**SRP54 Signal recognition particle subunit SRP54, Bos taurus**

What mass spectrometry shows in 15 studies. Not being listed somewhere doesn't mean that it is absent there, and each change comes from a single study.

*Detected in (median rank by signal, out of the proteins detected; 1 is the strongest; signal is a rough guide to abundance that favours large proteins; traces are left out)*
• anterior pituitary [rank 890 of 3800 (1 study)]
• submandibular gland [rank 1000 of 3100 (1 study)]
• kidney [rank 1400 of 5200 (1 study)]
• MDBK cells [rank 1200 of 3100 (1 study)]
• MDBK cells (Bos taurus with Caprine alphaherpesvirus 1) [rank 1200 of 3100 (1 study)]
• blastocyst [rank 1000 of 2200 (2 studies, 610 to 1500)]
• granulosa cells [rank 1500 of 4100 (1 study)]
• endometrial epithelial cells [rank 990 of 1700 (1 study)]
• peripheral blood lymphocytes [rank 1200 of 1900 (1 study)]
• arcuate nucleus [rank 1800 of 4300 (1 study)]
• rumen epithelium [rank 1600 of 3000 (1 study)]
• soft palate epithelial cells (Bos taurus with Foot-and-mouth disease virus) [rank 1400 of 2400 (1 study)]
• testis [rank 2000 of 4400 (1 study)]
• myoblasts [rank 2100 of 4800 (1 study)]
• cumulus cells [rank 1500 of 2100 (1 study)]